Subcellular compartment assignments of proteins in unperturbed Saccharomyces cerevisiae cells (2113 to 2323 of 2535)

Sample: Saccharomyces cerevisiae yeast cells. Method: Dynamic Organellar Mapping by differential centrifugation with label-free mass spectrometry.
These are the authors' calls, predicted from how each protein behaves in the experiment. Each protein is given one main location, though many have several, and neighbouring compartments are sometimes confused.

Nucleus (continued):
{"gene": "TFC1", "protein": "Transcription factor tau 95 kDa subunit"}
{"gene": "TFC3", "protein": "Transcription factor tau 138 kDa subunit"}
{"gene": "TFC4", "protein": "Transcription factor tau 131 kDa subunit"}
{"gene": "TFC6", "protein": "Transcription factor tau 91 kDa subunit"}
{"gene": "TFC7", "protein": "Transcription factor tau 55 kDa subunit"}
{"gene": "TFG1", "protein": "Transcription initiation factor IIF subunit alpha"}
{"gene": "TFG2", "protein": "Transcription initiation factor IIF subunit beta"}
{"gene": "THO1", "protein": "Protein THO1"}
{"gene": "THO2", "protein": "THO complex subunit 2"}
{"gene": "THP3", "protein": "Protein THP3"}
{"gene": "TIF6", "protein": "Eukaryotic translation initiation factor 6"}
{"gene": "TMA16", "protein": "Translation machinery-associated protein 16"}
{"gene": "TMA23", "protein": "Protein TMA23"}
{"gene": "TOM1", "protein": "E3 ubiquitin-protein ligase TOM1"}
{"gene": "TOP1", "protein": "DNA topoisomerase 1"}
{"gene": "TOP2", "protein": "DNA topoisomerase 2"}
{"gene": "TPA1", "protein": "Prolyl 3,4-dihydroxylase TPA1"}
{"gene": "TPK3", "protein": "cAMP-dependent protein kinase type 3"}
{"gene": "TRA1", "protein": "SAGA complex/NuA4 acetyltransferase complex subunit TRA1"}
{"gene": "TRI1", "protein": "Protein TRI1"}
{"gene": "TRM10", "protein": "tRNA (guanine(9)-N1)-methyltransferase"}
{"gene": "TRM5", "protein": "tRNA (guanine(37)-N(1))-methyltransferase"}
{"gene": "TRM8", "protein": "tRNA (guanine-N(7)-)-methyltransferase"}
{"gene": "TRM82", "protein": "tRNA (guanine-N(7)-)-methyltransferase non-catalytic subunit TRM82"}
{"gene": "TUP1", "protein": "General transcriptional corepressor TUP1"}
{"gene": "UBA2", "protein": "Ubiquitin-activating enzyme E1-like"}
{"gene": "UBC9", "protein": "SUMO-conjugating enzyme UBC9"}
{"gene": "UBP10", "protein": "Ubiquitin carboxyl-terminal hydrolase 10"}
{"gene": "UBP12", "protein": "Ubiquitin carboxyl-terminal hydrolase 12"}
{"gene": "UBP14", "protein": "Ubiquitin carboxyl-terminal hydrolase 14"}
{"gene": "UBP8", "protein": "Ubiquitin carboxyl-terminal hydrolase 8"}
{"gene": "UBR1", "protein": "E3 ubiquitin-protein ligase UBR1"}
{"gene": "UBX6", "protein": "UBX domain-containing protein 6"}
{"gene": "UFD1", "protein": "Ubiquitin fusion degradation protein 1"}
{"gene": "UME1", "protein": "Transcriptional regulatory protein UME1"}
{"gene": "UNG1", "protein": "Uracil-DNA glycosylase"}
{"gene": "URB1", "protein": "Nucleolar pre-ribosomal-associated protein 1"}
{"gene": "URB2", "protein": "Nucleolar pre-ribosomal-associated protein 2"}
{"gene": "URK1", "protein": "Uridine kinase"}
{"gene": "UTP10", "protein": "U3 small nucleolar RNA-associated protein 10"}
{"gene": "UTP11", "protein": "U3 small nucleolar RNA-associated protein 11"}
{"gene": "UTP13", "protein": "U3 small nucleolar RNA-associated protein 13"}
{"gene": "UTP14", "protein": "U3 small nucleolar RNA-associated protein 14"}
{"gene": "UTP15", "protein": "U3 small nucleolar RNA-associated protein 15"}
{"gene": "UTP18", "protein": "U3 small nucleolar RNA-associated protein 18"}
{"gene": "UTP20", "protein": "U3 small nucleolar RNA-associated protein 20"}
{"gene": "UTP21", "protein": "U3 small nucleolar RNA-associated protein 21"}
{"gene": "UTP22", "protein": "U3 small nucleolar RNA-associated protein 22"}
{"gene": "UTP25", "protein": "U3 small nucleolar RNA-associated protein 25"}
{"gene": "UTP30", "protein": "Ribosome biogenesis protein UTP30"}
{"gene": "UTP4", "protein": "U3 small nucleolar RNA-associated protein 4"}
{"gene": "UTP5", "protein": "U3 small nucleolar RNA-associated protein 5"}
{"gene": "UTP6", "protein": "U3 small nucleolar RNA-associated protein 6"}
{"gene": "UTP7", "protein": "U3 small nucleolar RNA-associated protein 7"}
{"gene": "UTP8", "protein": "U3 small nucleolar RNA-associated protein 8"}
{"gene": "UTP9", "protein": "U3 small nucleolar RNA-associated protein 9"}
{"gene": "VID22", "protein": "Vacuolar import and degradation protein 22"}
{"gene": "VPS72", "protein": "Vacuolar protein sorting-associated protein 72"}
{"gene": "WAR1", "protein": "Weak acid resistance protein 1"}
{"gene": "WTM1", "protein": "Transcriptional modulator WTM1"}
{"gene": "YAF9", "protein": "Protein AF-9 homolog"}
{"gene": "YBL028C", "protein": "UPF0642 protein YBL028C"}
{"gene": "YCG1", "protein": "Condensin complex subunit 3"}
{"gene": "YCR016W", "protein": "Uncharacterized protein YCR016W"}
{"gene": "YCR051W", "protein": "Ankyrin repeat-containing protein YCR051W"}
{"gene": "YCR087C-A", "protein": "UPF0743 protein YCR087C-A"}
{"gene": "YCS4", "protein": "Condensin complex subunit 1"}
{"gene": "YGR283C", "protein": "Putative methyltransferase YGR283C"}
{"gene": "YHR127W", "protein": "Uncharacterized protein YHR127W"}
{"gene": "YJL049W", "protein": "Uncharacterized protein YJL049W"}
{"gene": "YLR108C", "protein": "BTB/POZ domain-containing protein YLR108C"}
{"gene": "YLR278C", "protein": "Uncharacterized transcriptional regulatory protein YLR278C"}
{"gene": "YMR310C", "protein": "Putative methyltransferase YMR310C"}
{"gene": "YNL035C", "protein": "Uncharacterized WD repeat-containing protein YNL035C"}
{"gene": "YRA1", "protein": "RNA annealing protein YRA1"}
{"gene": "YRA2", "protein": "RNA annealing protein YRA2"}
{"gene": "YRB2", "protein": "Ran-specific GTPase-activating protein 2"}
{"gene": "YRF1-6", "protein": "Y' element ATP-dependent helicase protein 1 copy 6"}
{"gene": "YSH1", "protein": "Endoribonuclease YSH1"}
{"gene": "YTA7", "protein": "ATPase histone chaperone YTA7"}
{"gene": "YTM1", "protein": "Ribosome biogenesis protein YTM1"}

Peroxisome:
{"symbol": "ANT1", "protein_name": "Peroxisomal adenine nucleotide transporter 1", "note": ""}
{"symbol": "MDH3", "protein_name": "Malate dehydrogenase, peroxisomal", "note": ""}
{"symbol": "PCS60", "protein_name": "Oxalate--CoA ligase", "note": ""}
{"symbol": "PEX11", "protein_name": "Peroxisomal membrane protein PMP27", "note": ""}
{"symbol": "PEX13", "protein_name": "Peroxisomal membrane protein PEX13", "note": ""}
{"symbol": "PEX14", "protein_name": "Peroxisomal membrane protein PEX14", "note": ""}
{"symbol": "PEX25", "protein_name": "Peroxisomal membrane protein PEX25", "note": ""}
{"symbol": "PNC1", "protein_name": "Nicotinamidase", "note": ""}
{"symbol": "PXP2", "protein_name": "Peroxisomal protein 2", "note": ""}
{"symbol": "STR3", "protein_name": "Cystathionine beta-lyase", "note": "UniProt gives cytoplasm and nucleus"}
{"symbol": "TES1", "protein_name": "Peroxisomal acyl-coenzyme A thioester hydrolase 1", "note": ""}

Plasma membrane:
{"gene": "AGP1", "protein": "General amino acid permease AGP1", "note": ""}
{"gene": "ALR1", "protein": "Magnesium transporter ALR1", "note": ""}
{"gene": "APM4", "protein": "AP-2 complex subunit mu", "note": ""}
{"gene": "ARF3", "protein": "ADP-ribosylation factor 3", "note": "UniProt gives Golgi"}
{"gene": "ATO3", "protein": "Ammonia transport outward protein 3", "note": ""}
{"gene": "AXL2", "protein": "Axial budding pattern protein 2", "note": ""}
{"gene": "BAP2", "protein": "Leu/Val/Ile amino-acid permease", "note": ""}
{"gene": "BEM1", "protein": "Bud emergence protein 1", "note": "UniProt gives cytoplasm and cytoskeleton"}
{"gene": "BOI1", "protein": "BEM1-interacting protein 1", "note": "UniProt gives bud and bud neck"}
{"gene": "BOI2", "protein": "BEM1-interacting protein 2", "note": "UniProt gives bud and bud neck"}
{"gene": "BUD3", "protein": "Bud site selection protein 3", "note": ""}
{"gene": "CCH1", "protein": "Calcium-channel protein CCH1", "note": ""}
{"gene": "CDC10", "protein": "Cell division control protein 10", "note": ""}
{"gene": "CDC11", "protein": "Cell division control protein 11", "note": ""}
{"gene": "CDC12", "protein": "Cell division control protein 12", "note": ""}
{"gene": "CDC3", "protein": "Cell division control protein 3", "note": ""}
{"gene": "CHS1", "protein": "Chitin synthase 1", "note": ""}
{"gene": "CHS2", "protein": "Chitin synthase 2", "note": ""}
{"gene": "CTR1", "protein": "Copper transport protein CTR1", "note": ""}
{"gene": "DFG5", "protein": "Mannan endo-1,6-alpha-mannosidase DFG5", "note": ""}
{"gene": "DIP5", "protein": "Dicarboxylic amino acid permease", "note": ""}
{"gene": "DNF1", "protein": "Phospholipid-transporting ATPase DNF1", "note": ""}
{"gene": "DNF2", "protein": "Phospholipid-transporting ATPase DNF2", "note": ""}
{"gene": "ECM33", "protein": "Cell wall protein ECM33", "note": ""}
{"gene": "EFR3", "protein": "Protein EFR3", "note": ""}
{"gene": "EIS1", "protein": "Eisosome protein 1", "note": ""}
{"gene": "ENA2", "protein": "Sodium/potassium exporting P-type ATPase 2", "note": ""}
{"gene": "EXG2", "protein": "Glucan 1,3-beta-glucosidase 2", "note": ""}
{"gene": "EXO70", "protein": "Exocyst complex component EXO70", "note": "UniProt gives cytoplasmic vesicle and secretory vesicle"}
{"gene": "EXO84", "protein": "Exocyst complex component EXO84", "note": "UniProt gives cytoplasmic vesicle and secretory vesicle"}
{"gene": "FAA3", "protein": "Long-chain-fatty-acid--CoA ligase 3", "note": ""}
{"gene": "FCY2", "protein": "Purine-cytosine permease FCY2", "note": ""}
{"gene": "FET3", "protein": "Iron transport multicopper oxidase FET3", "note": ""}
{"gene": "FET4", "protein": "Low-affinity Fe(2+) transport protein", "note": ""}
{"gene": "FLC3", "protein": "Putative flavin carrier protein 3", "note": "UniProt gives endoplasmic reticulum"}
{"gene": "FPS1", "protein": "Glycerol uptake/efflux facilitator protein", "note": ""}
{"gene": "FRE1", "protein": "Ferric/cupric reductase transmembrane component 1", "note": ""}
{"gene": "FTR1", "protein": "Plasma membrane iron permease", "note": ""}
{"gene": "FUI1", "protein": "Uridine permease", "note": ""}
{"gene": "GAS1", "protein": "1,3-beta-glucanosyltransferase GAS1", "note": ""}
{"gene": "GAS3", "protein": "Probable 1,3-beta-glucanosyltransferase GAS3", "note": ""}
{"gene": "GAS5", "protein": "1,3-beta-glucanosyltransferase GAS5", "note": ""}
{"gene": "GIS4", "protein": "Protein GIS4", "note": "UniProt gives cytoplasm"}
{"gene": "GNP1", "protein": "High-affinity glutamine permease", "note": "UniProt gives mitochondrion"}
{"gene": "GPA1", "protein": "Guanine nucleotide-binding protein alpha-1 subunit", "note": ""}
{"gene": "GPA2", "protein": "Guanine nucleotide-binding protein alpha-2 subunit", "note": ""}
{"gene": "HIP1", "protein": "Histidine permease", "note": ""}
{"gene": "HNM1", "protein": "Choline transporter", "note": ""}
{"gene": "HXT1", "protein": "Low-affinity glucose transporter HXT1", "note": ""}
{"gene": "HXT2", "protein": "High-affinity glucose transporter HXT2", "note": ""}
{"gene": "HXT3", "protein": "Low-affinity glucose transporter HXT3", "note": ""}
{"gene": "HXT4", "protein": "Low-affinity glucose transporter HXT4", "note": ""}
{"gene": "HXT7", "protein": "High-affinity hexose transporter HXT7", "note": ""}
{"gene": "KRE6", "protein": "Beta-glucan synthesis-associated protein KRE6", "note": "UniProt gives Golgi"}
{"gene": "LSP1", "protein": "Sphingolipid long chain base-responsive protein LSP1", "note": "UniProt gives cytoplasm and cell cortex"}
{"gene": "LYP1", "protein": "Lysine-specific permease", "note": ""}
{"gene": "MDG1", "protein": "Signal transduction protein MDG1", "note": ""}
{"gene": "MKC7", "protein": "Aspartic proteinase MKC7", "note": ""}
{"gene": "MRH1", "protein": "Protein MRH1", "note": ""}
{"gene": "MSS4", "protein": "Phosphatidylinositol 4-phosphate 5-kinase MSS4", "note": ""}
{"gene": "NHA1", "protein": "Na(+)/H(+) antiporter", "note": ""}
{"gene": "PDR12", "protein": "ATP-dependent permease PDR12", "note": ""}
{"gene": "PDR5", "protein": "Pleiotropic ABC efflux transporter of multiple drugs", "note": ""}
{"gene": "PHO87", "protein": "Inorganic phosphate transporter PHO87", "note": ""}
{"gene": "PHO90", "protein": "Low-affinity phosphate transporter PHO90", "note": ""}
{"gene": "PIL1", "protein": "Sphingolipid long chain base-responsive protein PIL1", "note": "UniProt gives lipid droplet"}
{"gene": "PMA1", "protein": "Plasma membrane ATPase 1", "note": ""}
{"gene": "PPZ1", "protein": "Serine/threonine-protein phosphatase PP-Z1", "note": ""}
{"gene": "PSR1", "protein": "Phosphatase PSR1", "note": ""}
{"gene": "PST2", "protein": "Protoplast secreted protein 2", "note": ""}
{"gene": "PTR2", "protein": "Peptide transporter PTR2", "note": ""}
{"gene": "PUN1", "protein": "Protein PUN1", "note": ""}
{"gene": "RAS1", "protein": "Ras-like protein 1", "note": ""}
{"gene": "RAS2", "protein": "Ras-like protein 2", "note": ""}
{"gene": "RAX1", "protein": "Bud site selection protein RAX1", "note": ""}
{"gene": "RFS1", "protein": "Protein RFS1", "note": "UniProt gives cytoplasm and membrane raft"}
{"gene": "RHO2", "protein": "GTP-binding protein RHO2", "note": ""}
{"gene": "RHO4", "protein": "GTP-binding protein RHO4", "note": ""}
{"gene": "RSN1", "protein": "Uncharacterized protein RSN1", "note": ""}
{"gene": "RTK1", "protein": "Probable serine/threonine-protein kinase RTK1", "note": ""}
{"gene": "SAM3", "protein": "S-adenosylmethionine permease SAM3", "note": ""}
{"gene": "SEC10", "protein": "Exocyst complex component SEC10", "note": ""}
{"gene": "SEC15", "protein": "Exocyst complex component SEC15", "note": ""}
{"gene": "SEC3", "protein": "Exocyst complex component SEC3", "note": ""}
{"gene": "SEC5", "protein": "Exocyst complex component SEC5", "note": ""}
{"gene": "SEC6", "protein": "Exocyst complex component SEC6", "note": "UniProt gives cytoplasm"}
{"gene": "SEC8", "protein": "Exocyst complex component SEC8", "note": ""}
{"gene": "SEG1", "protein": "Eisosome protein SEG1", "note": ""}
{"gene": "SHO1", "protein": "High osmolarity signaling protein SHO1", "note": ""}
{"gene": "SHS1", "protein": "Seventh homolog of septin 1", "note": ""}
{"gene": "SKG1", "protein": "Suppressor of lethality of KEX2 GAS1 double null mutant protein 1", "note": ""}
{"gene": "SKG3", "protein": "Protein SKG3", "note": ""}
{"gene": "SKG6", "protein": "Protein SKG6", "note": ""}
{"gene": "SLM1", "protein": "Phosphatidylinositol 4,5-bisphosphate-binding protein SLM1", "note": ""}
{"gene": "SLM2", "protein": "Phosphatidylinositol 4,5-bisphosphate-binding protein SLM2", "note": ""}
{"gene": "SLN1", "protein": "Osmosensing histidine protein kinase SLN1", "note": ""}
{"gene": "SNQ2", "protein": "Protein SNQ2", "note": ""}
{"gene": "SRO77", "protein": "Lethal(2) giant larvae protein homolog SRO77", "note": ""}
{"gene": "SSO1", "protein": "Protein SSO1", "note": ""}
{"gene": "SSO2", "protein": "Protein SSO2", "note": ""}
{"gene": "STE18", "protein": "Guanine nucleotide-binding protein subunit gamma", "note": ""}
{"gene": "STE2", "protein": "Pheromone alpha factor receptor", "note": ""}
{"gene": "SUR7", "protein": "Protein SUR7", "note": ""}
{"gene": "SYG1", "protein": "Protein SYG1", "note": ""}
{"gene": "TAT1", "protein": "Valine/tyrosine/tryptophan amino-acid permease 1", "note": ""}
{"gene": "TAT2", "protein": "Tryptophan permease", "note": ""}
{"gene": "TNA1", "protein": "High-affinity nicotinic acid transporter", "note": ""}
{"gene": "TOH1", "protein": "Probable circularly permuted 1,3-beta-glucanase YJL171C", "note": ""}
{"gene": "TOS7", "protein": "Uncharacterized membrane protein TOS7", "note": ""}
{"gene": "TPO1", "protein": "Polyamine transporter 1", "note": ""}
{"gene": "TPO3", "protein": "Polyamine transporter 3", "note": ""}
{"gene": "UTR2", "protein": "Congo red hypersensitive protein 2", "note": ""}
{"gene": "VHT1", "protein": "Vitamin H transporter", "note": ""}
{"gene": "WHI2", "protein": "Growth regulation protein", "note": ""}
{"gene": "YAP1802", "protein": "Clathrin coat assembly protein AP180B", "note": ""}
{"gene": "YCK1", "protein": "Casein kinase I homolog 1", "note": ""}
{"gene": "YEH2", "protein": "Sterol esterase 2", "note": ""}
{"gene": "YGR130C", "protein": "Uncharacterized protein YGR130C", "note": ""}
{"gene": "YGR266W", "protein": "Uncharacterized protein YGR266W", "note": ""}